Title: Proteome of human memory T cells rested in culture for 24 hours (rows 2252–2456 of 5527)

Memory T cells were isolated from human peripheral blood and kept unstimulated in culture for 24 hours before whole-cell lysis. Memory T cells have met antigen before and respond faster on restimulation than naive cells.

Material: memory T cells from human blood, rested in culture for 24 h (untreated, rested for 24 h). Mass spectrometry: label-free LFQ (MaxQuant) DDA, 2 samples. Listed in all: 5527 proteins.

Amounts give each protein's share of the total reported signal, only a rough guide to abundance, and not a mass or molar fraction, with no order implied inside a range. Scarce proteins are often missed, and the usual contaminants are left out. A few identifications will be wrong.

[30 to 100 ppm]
gene_name	protein_id	protein_name
ABRAXAS2	Q15018	BRISC complex subunit Abraxas 2
ACTBL2	Q562R1	Beta-actin-like protein 2
AKAP8	O43823	A-kinase anchor protein 8
AKT1	P31749	RAC-alpha serine/threonine-protein kinase
AMPD3	Q01432	AMP deaminase 3
APOOL	Q6UXV4	MICOS complex subunit MIC27
ARID4B	Q4LE39	AT-rich interactive domain-containing protein 4B
ARL6IP4	Q66PJ3	ADP-ribosylation factor-like protein 6-interacting protein 4
BCL2L13	Q9BXK5	Bcl-2-like protein 13
BCR	P11274	Breakpoint cluster region protein
BRD3	Q15059	Bromodomain-containing protein 3
C9orf78	Q9NZ63	Splicing factor C9orf78
CALU	O43852	Calumenin
CCDC47	Q96A33	PAT complex subunit CCDC47
CCS	O14618	Copper chaperone for superoxide dismutase
CD81	P60033	CD81 antigen
CDK12	Q9NYV4	Cyclin-dependent kinase 12
CLTA	P09496	Clathrin light chain A
COMMD2	Q86X83	COMM domain-containing protein 2
COMMD9	Q9P000	COMM domain-containing protein 9
COPG2	Q9UBF2	Coatomer subunit gamma-2
CP	P00450	Ceruloplasmin
CPT2	P23786	Carnitine O-palmitoyltransferase 2, mitochondrial
CXXC1	Q9P0U4	CXXC-type zinc finger protein 1
DNAJC7	Q99615	DnaJ homolog subfamily C member 7
DPM1	O60762	Dolichol-phosphate mannosyltransferase subunit 1
EXOSC7	Q15024	Exosome complex component RRP42
FADD	Q13158	FAS-associated death domain protein
GSPT2	Q8IYD1	Eukaryotic peptide chain release factor GTP-binding subunit ERF3B
HECTD3	Q5T447	E3 ubiquitin-protein ligase HECTD3
HTATIP2	Q9BUP3	Protein HTATIP2
IDE	P14735	Insulin-degrading enzyme
INTS1	Q8N201	Integrator complex subunit 1
KRI1	Q8N9T8	Protein KRI1 homolog
LRRC40	Q9H9A6	Leucine-rich repeat-containing protein 40
M6PR	P20645	Cation-dependent mannose-6-phosphate receptor
MAP2K6	P52564	Dual specificity mitogen-activated protein kinase kinase 6
MARK2	Q7KZI7	Serine/threonine-protein kinase MARK2
MBD2	Q9UBB5	Methyl-CpG-binding domain protein 2
MCM3	P25205	DNA replication licensing factor MCM3
MCMBP	Q9BTE3	Mini-chromosome maintenance complex-binding protein
MPHOSPH10	O00566	U3 small nucleolar ribonucleoprotein protein MPP10
MRPL37	Q9BZE1	Large ribosomal subunit protein mL37
MRPS30	Q9NP92	Large ribosomal subunit protein mL65
NDUFC2/NDUFC2-KCTD14	O95298	NADH dehydrogenase [ubiquinone] 1 subunit C2
NELFCD	Q8IXH7	Negative elongation factor C/D
NMRK1	Q9NWW6	Nicotinamide riboside kinase 1
NOL6	Q9H6R4	Nucleolar protein 6
NR3C1	P04150	Glucocorticoid receptor
NRAS	P01111	GTPase NRas
OXSM	Q9NWU1	3-oxoacyl-[acyl-carrier-protein] synthase, mitochondrial
PFDN1	O60925	Prefoldin subunit 1
PIP4K2B	P78356	Phosphatidylinositol 5-phosphate 4-kinase type-2 beta
PPP1CC	P36873	Serine/threonine-protein phosphatase PP1-gamma catalytic subunit
PPP3CA	Q08209	Protein phosphatase 3 catalytic subunit alpha
PRKAG1	P54619	5'-AMP-activated protein kinase subunit gamma-1
PSME3	P61289	Proteasome activator complex subunit 3
QRICH1	Q2TAL8	Transcriptional regulator QRICH1
RAB3GAP1	Q15042	Rab3 GTPase-activating protein catalytic subunit
RABGGTA	Q92696	Geranylgeranyl transferase type-2 subunit alpha
RABL6	Q3YEC7	Rab-like protein 6
RNF114	Q9Y508	E3 ubiquitin-protein ligase RNF114
RUNX1	Q01196	Runt-related transcription factor 1
SAP130	Q9H0E3	Histone deacetylase complex subunit SAP130
SCAF8	Q9UPN6	SR-related and CTD-associated factor 8
SELENOF	O60613	Selenoprotein F
SERPINC1	P01008	Antithrombin-III
TATDN2	Q93075	3'-5' RNA nuclease TATDN2
THNSL1	Q8IYQ7	Threonine synthase-like 1
TIPRL	O75663	TIP41-like protein
TLE3	Q04726	Transducin-like enhancer protein 3
TMEM263	Q8WUH6	Transmembrane protein 263
TOMM40	O96008	Mitochondrial import receptor subunit TOM40 homolog
TRIP12	Q14669	E3 ubiquitin-protein ligase TRIP12
TRMT6	Q9UJA5	tRNA (adenine(58)-N(1))-methyltransferase non-catalytic subunit TRM6
VPS18	Q9P253	Vacuolar protein sorting-associated protein 18 homolog
WDR33	Q9C0J8	pre-mRNA 3' end processing protein WDR33
WDR77	Q9BQA1	Methylosome protein WDR77
ZC3H11A	O75152	Zinc finger CCCH domain-containing protein 11A
ZNRF2	Q8NHG8	E3 ubiquitin-protein ligase ZNRF2

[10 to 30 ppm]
gene	protein_id	protein
A0A0B4J2E5	A0A0B4J2E5	
ABCF3	Q9NUQ8	ATP-binding cassette sub-family F member 3
ABI3	Q9P2A4	ABI gene family member 3
ACOT13	Q9NPJ3	Acyl-coenzyme A thioesterase 13
ADAM10	O14672	Disintegrin and metalloproteinase domain-containing protein 10
AGAP2	Q99490	Arf-GAP with GTPase, ANK repeat and PH domain-containing protein 2
AHCTF1	Q8WYP5	Protein ELYS
AP2S1	P53680	AP-2 complex subunit sigma
ARID1B	Q8NFD5	AT-rich interactive domain-containing protein 1B
ARL2BP	Q9Y2Y0	ADP-ribosylation factor-like protein 2-binding protein
ARMC8	Q8IUR7	Armadillo repeat-containing protein 8
ATE1	F5GXE4	Arginyl-tRNA--protein transferase 1
ATP6V1G1	O75348	V-type proton ATPase subunit G 1
ATP6V1H	Q9UI12	V-type proton ATPase subunit H
BCKDHB	P21953	2-oxoisovalerate dehydrogenase subunit beta, mitochondrial
BMI1	P35226	Polycomb complex protein BMI-1
BOD1L1	Q8NFC6	Biorientation of chromosomes in cell division protein 1-like 1
BRD2	P25440	Bromodomain-containing protein 2
C11orf68	Q9H3H3	UPF0696 protein C11orf68
C2CD5	Q86YS7	C2 domain-containing protein 5
CAPN7	Q9Y6W3	Calpain-7
CASP6	P55212	Caspase-6
CBR4	Q8N4T8	3-oxoacyl-[acyl-carrier-protein] reductase
CC2D1B	H7C1U3	Coiled-coil and C2 domain-containing protein 1B
CHMP1B	Q7LBR1	Charged multivesicular body protein 1b
CHMP2A	O43633	Charged multivesicular body protein 2a
CIAO2B	Q9Y3D0	Cytosolic iron-sulfur assembly component 2B
CLCC1	Q96S66	Chloride channel CLIC-like protein 1
CNOT9	Q92600	CCR4-NOT transcription complex subunit 9
COMMD5	Q9GZQ3	COMM domain-containing protein 5
CREBBP	Q92793	CREB-binding protein
CTDP1	Q9Y5B0	RNA polymerase II subunit A C-terminal domain phosphatase
CYP20A1	Q6UW02	Cytochrome P450 20A1
DCAF7	P61962	DDB1- and CUL4-associated factor 7
DDX54	Q8TDD1	ATP-dependent RNA helicase DDX54
DENND2D	Q9H6A0	DENN domain-containing protein 2D
DENND4C	Q5VZ89	DENN domain-containing protein 4C
DRG2	P55039	Developmentally-regulated GTP-binding protein 2
EFL1	Q7Z2Z2	Elongation factor-like GTPase 1
ELMO2	Q96JJ3	Engulfment and cell motility protein 2
ERBIN	Q96RT1	Erbin
EXOSC1	Q9Y3B2	Exosome complex component CSL4
FAM50A	Q14320	Protein FAM50A
FGFR1OP2	Q9NVK5	FGFR1 oncogene partner 2
FOXP1	Q9H334	Forkhead box protein P1
GCA	P28676	Grancalcin
GCHFR	P30047	GTP cyclohydrolase 1 feedback regulatory protein
GMFB	P60983	Glia maturation factor beta
GNPDA2	Q8TDQ7	Glucosamine-6-phosphate deaminase 2
GOLGB1	Q14789	Golgin subfamily B member 1
HECA	Q9UBI9	Headcase protein homolog
HEXA	P06865	Beta-hexosaminidase subunit alpha
HGS	O14964	Hepatocyte growth factor-regulated tyrosine kinase substrate
INTS13	Q9NVM9	Integrator complex subunit 13
ISCA2	Q86U28	Iron-sulfur cluster assembly 2 homolog, mitochondrial
ITIH4	B7ZKJ8	ITIH4 protein
KPNA3	O00505	Importin subunit alpha-4
KRR1	Q13601	KRR1 small subunit processome component homolog
LAS1L	Q9Y4W2	Ribosomal biogenesis protein LAS1L
MAP2K4	P45985	Dual specificity mitogen-activated protein kinase kinase 4
MAPKAPK2	P49137	MAP kinase-activated protein kinase 2
MFAP1	P55081	Microfibrillar-associated protein 1
MIOS	Q9NXC5	GATOR2 complex protein MIOS
MRPL46	Q9H2W6	Large ribosomal subunit protein mL46
MRPL50	Q8N5N7	Large ribosomal subunit protein mL50
MSI2	Q96DH6	RNA-binding protein Musashi homolog 2
NADK2	Q4G0N4	NAD kinase 2, mitochondrial
NDUFAF4	Q9P032	NADH dehydrogenase [ubiquinone] 1 alpha subcomplex assembly factor 4
NIFK	Q9BYG3	MKI67 FHA domain-interacting nucleolar phosphoprotein
NPC2	P61916	NPC intracellular cholesterol transporter 2
NSUN5	Q96P11	28S rRNA (cytosine-C(5))-methyltransferase
NT5C3A	Q9H0P0	Cytosolic 5'-nucleotidase 3A
NUBP1	P53384	Cytosolic Fe-S cluster assembly factor NUBP1
NUP188	Q5SRE5	Nucleoporin NUP188
NUP58	Q9BVL2	Nucleoporin p58/p45
PCYOX1L	Q8NBM8	Prenylcysteine oxidase 1-like
PHC2	Q8IXK0	Polyhomeotic-like protein 2
PHC3	Q8NDX5	Polyhomeotic-like protein 3
PIN4	Q9Y237	Peptidyl-prolyl cis-trans isomerase NIMA-interacting 4
PLEKHF1	Q96S99	Pleckstrin homology domain-containing family F member 1
PLEKHO2	Q8TD55	Pleckstrin homology domain-containing family O member 2
POTEE/POTEI	Q6S8J3	POTE ankyrin domain family member E
PPIL4	Q8WUA2	Peptidyl-prolyl cis-trans isomerase-like 4
PPME1	Q9Y570	Protein phosphatase methylesterase 1
PSD4	Q8NDX1	PH and SEC7 domain-containing protein 4
PTPN23	Q9H3S7	Tyrosine-protein phosphatase non-receptor type 23
RAB5B	P61020	Ras-related protein Rab-5B
RAB8B	Q92930	Ras-related protein Rab-8B
RBM12B	Q8IXT5	RNA-binding protein 12B
RBM26	A0A087X0H9	RNA-binding protein 26
RBM27	Q9P2N5	RNA-binding protein 27
RBM5	P52756	RNA-binding protein 5
RDH14	Q9HBH5	Retinol dehydrogenase 14
RHOT2	Q8IXI1	Mitochondrial Rho GTPase 2
RPAP3	Q9H6T3	RNA polymerase II-associated protein 3
SEC24B	O95487	Protein transport protein Sec24B
SEMA4D	Q92854	Semaphorin-4D
SEPHS2	Q99611	Selenide, water dikinase 2
SH3GL1	Q99961	Endophilin-A2
SHOC2	Q9UQ13	Leucine-rich repeat protein SHOC-2
SMYD5	Q6GMV2	Protein-lysine N-trimethyltransferase SMYD5
SNAP23	O00161	Synaptosomal-associated protein 23
SOD2	P04179	Superoxide dismutase [Mn], mitochondrial
STT3A	P46977	Dolichyl-diphosphooligosaccharide--protein glycosyltransferase subunit STT3A
STT3B	Q8TCJ2	Dolichyl-diphosphooligosaccharide--protein glycosyltransferase subunit STT3B
TACC1	O75410	Transforming acidic coiled-coil-containing protein 1
TACO1	Q9BSH4	Translational activator of cytochrome c oxidase 1
TFCP2	Q12800	Alpha-globin transcription factor CP2
TIMM13	Q9Y5L4	Mitochondrial import inner membrane translocase subunit Tim13
TM9SF3	Q9HD45	Transmembrane 9 superfamily member 3
TMED2	Q15363	Transmembrane emp24 domain-containing protein 2
TRAPPC4	Q9Y296	Trafficking protein particle complex subunit 4
TRAPPC9	Q96Q05	Trafficking protein particle complex subunit 9
TRAT1	Q6PIZ9	T-cell receptor-associated transmembrane adapter 1
TRIM65	Q6PJ69	E3 ubiquitin-protein ligase TRIM65
TSG101	Q99816	Tumor susceptibility gene 101 protein
USP3	Q9Y6I4	Ubiquitin carboxyl-terminal hydrolase 3
VPS33A	Q96AX1	Vacuolar protein sorting-associated protein 33A
VPS35L	Q7Z3J2	VPS35 endosomal protein-sorting factor-like
WASHC2A	Q641Q2	WASH complex subunit 2A
WDR75	Q8IWA0	WD repeat-containing protein 75
WDR81	Q562E7	WD repeat-containing protein 81
WRNIP1	Q96S55	ATPase WRNIP1
YTHDC1	Q96MU7	YTH domain-containing protein 1
ZC3HC1	Q86WB0	Zinc finger C3HC-type protein 1